Tex264, Testis expressed 264 in Rattus norvegicus

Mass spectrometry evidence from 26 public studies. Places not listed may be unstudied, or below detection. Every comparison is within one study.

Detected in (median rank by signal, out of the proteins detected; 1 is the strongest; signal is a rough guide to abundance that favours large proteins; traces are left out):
- kidney tubules: no. 1200 of 5900 (1 study)
- kidney: no. 1500 of 6500 (2 studies, 1100 to 1900)
- glomerulus: no. 1800 of 6200 (1 study)
- Sertoli cells: no. 1600 of 4400 (1 study)
- bone marrow mesenchymal stromal cells: no. 2100 of 7300 (1 study)
- NR8383 cells: no. 1900 of 6000 (1 study)
- testis: no. 2400 of 5600 (1 study)
- cultured neuronal cells: no. 2700 of 6300 (1 study)
- liver: no. 2100 of 3900 (4 studies, 1800 to 2800)
- spermatids: no. 2300 of 4200 (1 study)
- PC12 cells: no. 2200 of 3600 (1 study)
- cardiomyocytes: no. 2700 of 4700 (2 studies, 2000 to 3400)
- spermatocytes: no. 2700 of 4300 (1 study)
- cerebellar white matter: no. 3100 of 4900 (1 study)
- cerebellum molecular layer: no. 3200 of 5100 (1 study)
- heart: no. 3200 of 4600 (1 study)
- submandibular gland: no. 3200 of 4700 (1 study)
- hippocampus: no. 4400 of 8500 (2 studies, 4400 to 4500)
- INS-1E cells: no. 5100 of 10000 (1 study)
- lung: no. 4400 of 7600 (2 studies, 2600 to 6200)
- neurointermediate lobe of pituitary: no. 4400 of 7400 (2 studies, 4100 to 4800)

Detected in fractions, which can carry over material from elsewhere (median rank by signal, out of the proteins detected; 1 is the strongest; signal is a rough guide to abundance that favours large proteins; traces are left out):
- L6 myoblasts, membranes: no. 1100 of 6200 (1 study)
- liver, microsomes: no. 1100 of 5400 (1 study)

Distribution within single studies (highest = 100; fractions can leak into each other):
- kidney 100, testis 29, lung 22, skeletal muscle 19
- fractions of INS-1E cells: membranes 100, whole 58, nucleus 20

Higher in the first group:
- angiotumoroid (tumor cells plus microvascular fragments) vs microvascular fragment spheroid [angiotumoroids of primary rat breast tumor cells co-cultured with adipose-derived microvascular fragments in low-attachment culture vs spheroids of rat adipose-derived microvascular fragments grown in low-attachment culture]: 1.9-fold (n=4)

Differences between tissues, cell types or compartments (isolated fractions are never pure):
- nucleus vs total lysate [Rattus norvegicus INS-1E cells]: 2.8-fold lower (n=3)
- tubules vs glomeruli, after ex vivo perifusion [Rattus norvegicus]: 2.3-fold higher (n=3)
- lung vs kidney [Rattus norvegicus]: 4.8-fold lower (n=4)
- leg muscle vs kidney [Rattus norvegicus]: 4.8-fold lower (n=4)
- testis vs kidney [Rattus norvegicus]: 3.3-fold lower (n=4)